## RPS6, Small ribosomal subunit protein bS6c in Arabidopsis thaliana

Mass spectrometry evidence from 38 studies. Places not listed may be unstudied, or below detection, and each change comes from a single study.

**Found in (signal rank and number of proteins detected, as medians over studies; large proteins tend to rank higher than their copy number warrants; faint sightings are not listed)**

- seedling; no. 690 of 4700 (15 studies, middle half 540 to 1400)
- shoot; no. 890 of 4100 (4 studies, 460 to 2700)
- leaf; no. 770 of 2900 (10 studies, middle half 490 to 1200)
- seedling (Arabidopsis thaliana with Actinacidiphila cocklensis); no. 720 of 2400 (1 study)
- seedling (Arabidopsis thaliana with Actinacidiphila bryophytorum); no. 810 of 2400 (1 study)
- whole plant; no. 1500 of 4500 (4 studies, 490 to 1600)
- seed; no. 3200 of 7800 (1 study)

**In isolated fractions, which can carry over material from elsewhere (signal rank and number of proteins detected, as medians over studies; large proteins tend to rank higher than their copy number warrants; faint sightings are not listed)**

- leaf, thylakoid membranes; no. 260 of 1600 (2 studies, 230 to 290)

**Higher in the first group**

- 72 h vs 48 h after imbibition, in seeds of Arabidopsis thaliana Col-0: 4.2x (n=3)
- clpc1 mutant vs wild type, in seedlings of Arabidopsis thaliana Col-0: 1.8x (n=3)
- 8 h white light vs 0 h (etiolated), in whole seedlings of Arabidopsis thaliana Col-0 grown 3 days in the dark: 2.1x (n=3)
- 12 h white light vs 0 h (etiolated), in whole seedlings of Arabidopsis thaliana Col-0 grown 3 days in the dark: 2x (n=3)
- 24 h white light vs 0 h (etiolated), in whole seedlings of Arabidopsis thaliana Col-0 grown 3 days in the dark: 4.5x (n=3)
- 48 h white light vs 0 h (etiolated), in whole seedlings of Arabidopsis thaliana Col-0 grown 3 days in the dark: 7.5x (n=3); this study has 2 more such comparisons

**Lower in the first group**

- iron deficiency vs control, in rosette leaves of hydroponically grown Arabidopsis thaliana Col-0 plants: 1.6x (n=4)
- simultaneous copper and iron deficiency vs control, in rosette leaves of hydroponically grown Arabidopsis thaliana Col-0 plants: 2.2x (n=4)
- cold (5 °C, 7 days) in the dark vs 20 °C at standard light, both with dexamethasone, in leaves of hydroponically grown Arabidopsis thaliana plants carrying dexamethasone-inducible HvCKX2 (DEX:CKX): 2.8x
- pNHP2 line vs wild type, in leaves of 28-day-old Arabidopsis thaliana plants: 1.7x (n=3)
- 150 mM NaCl for 2 days vs untreated, in Col-0, in seedlings of Arabidopsis thaliana Col-0: 3.1x (n=3)
- var1-1 mutant vs wild type, under cold stress at 12 °C, in whole Arabidopsis thaliana plants: 3.3x (n=3)
- nitrogen starvation vs control with nitrogen, in Arabidopsis thaliana Col-0 plants: 2.6x (n=4)
- nitrogen starvation vs control with nitrogen, in atg5 knockout, in Arabidopsis thaliana plants: 5.9x (n=4)
- nitrogen starvation vs control with nitrogen, in atg7 knockout, in Arabidopsis thaliana plants: 5.2x (n=4)
- nitrogen starvation vs control with nitrogen, in atg8 nine-gene mutant, in Arabidopsis thaliana plants: 3.9x (n=4)

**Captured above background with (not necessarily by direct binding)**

- RGA-TurboID pull-down vs GFP-TurboID control, in streptavidin pull-downs from Arabidopsis thaliana seedlings expressing RGA-TurboID vs streptavidin pull-downs from Arabidopsis thaliana seedlings expressing GFP-TurboID: quantified only in RGA-TurboID (n=3)